Sus scrofa Enkurin (ENKUR)

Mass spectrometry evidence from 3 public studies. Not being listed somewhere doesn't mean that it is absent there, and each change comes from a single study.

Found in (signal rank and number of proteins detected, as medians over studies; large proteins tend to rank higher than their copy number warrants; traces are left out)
- sperm | no. 270 of 1700 (1 study)
- sperm | no. 360 of 1800 (1 study)
- pituitary gland | no. 3200 of 6400 (1 study)